== LOC100773511 (Peptidyl-prolyl cis-trans isomerase), Cricetulus griseus ==

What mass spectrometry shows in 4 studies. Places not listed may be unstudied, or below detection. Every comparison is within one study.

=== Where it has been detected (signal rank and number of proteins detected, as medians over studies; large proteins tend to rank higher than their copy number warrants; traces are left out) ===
  CHO-K1 cells: rank 14 of 4400 (3 studies, 10 to 110)
  CHO-K1GS cells: rank 35 of 4700 (1 study)

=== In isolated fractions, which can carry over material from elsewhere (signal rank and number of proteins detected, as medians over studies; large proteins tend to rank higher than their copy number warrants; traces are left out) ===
  CHO cells, culture medium: rank 18 of 1400 (1 study)